**Thrap3 (Thyroid hormone receptor-associated protein 3) in Rattus norvegicus**

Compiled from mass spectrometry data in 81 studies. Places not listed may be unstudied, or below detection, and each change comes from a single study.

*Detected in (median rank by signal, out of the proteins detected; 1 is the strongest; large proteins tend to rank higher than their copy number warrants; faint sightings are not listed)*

R28 cells [rank 39 of 4200 (1 study)]
heart primordium [rank 420 of 7200 (1 study)]
thymus [rank 390 of 3800 (1 study)]
INS-1 cells [rank 460 of 5000 (1 study)]
INS-1 832/13 cells [rank 380 of 3200 (1 study)]
primitive heart tube [rank 600 of 7100 (1 study)]
neurointermediate lobe of pituitary [rank 650 of 7400 (2 studies, 550 to 750)]
astrocytes [rank 520 of 3700 (1 study)]
bone marrow mesenchymal stromal cells [rank 760 of 7300 (1 study)]
spleen [rank 500 of 2600 (1 study)]
atrial cardiomyocytes [rank 760 of 4400 (1 study)]
INS-1E cells [rank 930 of 6300 (2 studies, 880 to 990)]
RCS cells [rank 750 of 3400 (1 study)]
cardiomyocytes [rank 810 of 3500 (2 studies, 680 to 940)]
cortical neurons [rank 1000 of 4700 (1 study)]
oligodendrocyte precursor cells [rank 880 of 3400 (1 study)]
spermatocytes [rank 1000 of 4300 (1 study)]
NR8383 cells [rank 990 of 3600 (2 studies, 780 to 1200)]
spermatids [rank 1100 of 4200 (1 study)]
liver microtissues [rank 570 of 880 (1 study)]
cardiomyocyte-neuron co-culture [rank 980 of 2500 (1 study)]
skeletal muscle [rank 820 of 1700 (1 study)]
visual cortex [rank 900 of 1900 (1 study)]
C6 cells [rank 750 of 1300 (1 study)]
right atrium [rank 1700 of 5700 (1 study)]
cerebellum molecular layer [rank 1600 of 5100 (1 study)]
left atrium [rank 1700 of 5600 (1 study)]
lateral septum [rank 1400 of 3800 (1 study)]
glomerulus [rank 1800 of 6200 (1 study)]
ependymal cells [rank 780 of 1100 (1 study)]
PC12 cells [rank 1400 of 3600 (1 study)]
kidney tubules [rank 1800 of 5900 (1 study)]
liver [rank 1400 of 3500 (10 studies, middle half 1100 to 1900)]
Sertoli cells [rank 1700 of 4400 (1 study)]
prostate [rank 1600 of 3900 (1 study)]
brain [rank 1600 of 3600 (4 studies, 1200 to 2100)]
kidney [rank 1900 of 5100 (5 studies, 1200 to 3500)]
right ventricle [rank 1900 of 5300 (1 study)]
submandibular gland [rank 1800 of 4700 (1 study)]
spinal cord [rank 2100 of 6200 (3 studies, 1500 to 4300)]
medial amygdala [rank 1800 of 4500 (1 study)]
cultured neuronal cells [rank 2200 of 6300 (1 study)]
left ventricle [rank 2100 of 5400 (1 study)]
testis [rank 1600 of 3000 (4 studies, 720 to 2200)]
heart [rank 1900 of 4200 (6 studies, 1100 to 2900)]
heart left ventricle [rank 1600 of 3000 (2 studies, 1500 to 1600)]
hippocampus [rank 2000 of 4800 (7 studies, 1000 to 3100)]
cerebellar white matter [rank 2100 of 4900 (1 study)]
trigeminal ganglion [rank 2100 of 4800 (1 study)]
medial prefrontal cortex [rank 2100 of 4500 (1 study)]
neocortex [rank 1800 of 3300 (1 study)]
nucleus accumbens [rank 2500 of 5900 (2 studies, 2400 to 2500)]
lung [rank 2400 of 5100 (3 studies, 900 to 2400)]
cerebral cortex [rank 2600 of 3900 (1 study)]
frontal cortex [rank 3400 of 5800 (2 studies, 2600 to 4200)]

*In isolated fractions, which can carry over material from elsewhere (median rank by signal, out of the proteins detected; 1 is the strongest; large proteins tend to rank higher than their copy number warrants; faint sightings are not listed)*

INS-1E cells, nucleus [rank 140 of 9300 (1 study)]
forebrain, nucleus [rank 170 of 850 (1 study)]
spermatids, manchette [rank 280 of 1700 (1 study)]
cardiomyocytes, membranes and myofilaments [rank 310 of 1500 (1 study)]
liver, microsomes [rank 1300 of 5400 (1 study)]
L6 myoblasts, membranes [rank 1800 of 6200 (1 study)]

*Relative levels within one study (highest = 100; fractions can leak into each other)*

spleen 100, testis 74, skeletal muscle 64, lung 47, down to heart 21
testis 100, lung 74, skeletal muscle 55, kidney 40
fractions of INS-1E cells: nucleus 100, whole 7, membranes 1, cytoplasm 1

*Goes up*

ATG5 knockout vs wild type [rat PC12 cells (total cell lysate)]: quantified only in ATG5 KO (n=3)

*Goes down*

morphine (10 mg/kg daily, 10 days) vs saline control [liver microsomal fraction of adult male Wistar rats]: 2.6-fold (n=3)

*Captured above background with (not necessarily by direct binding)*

UV crosslinked vs non-crosslinked, phenylephrine-treated cells [RNA-interactome-capture pull-downs from cultured neonatal rat cardiomyocytes]: 4.2-fold (n=2)

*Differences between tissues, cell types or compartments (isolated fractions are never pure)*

cytoplasm vs total lysate [Rattus norvegicus INS-1E cells]: 37-fold lower (n=3)
membrane fraction vs total lysate [Rattus norvegicus INS-1E cells]: 10-fold lower (n=3)
nucleus vs total lysate [Rattus norvegicus INS-1E cells]: 13-fold higher (n=3)
lung vs kidney [Rattus norvegicus]: 1.7-fold higher (n=4)
skeletal muscle vs heart [Rattus norvegicus]: 2.3-fold higher (n=8, technical repeats)
testis vs liver, both fresh frozen [Rattus norvegicus]: 2.2-fold higher (n=4)
testis vs kidney [Rattus norvegicus]: 2.5-fold higher (n=4)

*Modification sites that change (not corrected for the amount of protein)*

S211 phosphorylation (Q5M7V8): thapsigargin vs untreated [differentiated rat L6 myotubes]: 3.9-fold higher (n=4)
S248 phosphorylation (Q5M7V8): hyperosmotic stress vs untreated [differentiated rat L6 myotubes]: 2-fold lower (n=3)
S264 phosphorylation (Q5M7V8): cyclosporine A (3 weeks) vs saline vehicle [kidney of Wistar rats]: 1.6-fold higher (n=4)
S264 phosphorylation (Q5M7V8): hyperosmotic stress vs untreated [differentiated rat L6 myotubes]: 1.9-fold lower (n=3)
S572 phosphorylation (Q5M7V8): myocardial hypertrophy and fibrosis model vs control [rat cardiac cells in an in vitro model of myocardial hypertrophy and fibrosis]: 1.9-fold lower (n=3)
S572 phosphorylation (Q5M7V8): thapsigargin vs untreated [differentiated rat L6 myotubes]: 3.5-fold higher (n=4)
S695 phosphorylation (Q5M7V8): myocardial hypertrophy and fibrosis model vs control [rat cardiac cells in an in vitro model of myocardial hypertrophy and fibrosis]: 2.5-fold higher (n=3)
S924 phosphorylation (Q5M7V8): myocardial hypertrophy and fibrosis model vs control [rat cardiac cells in an in vitro model of myocardial hypertrophy and fibrosis]: 1.9-fold higher (n=3)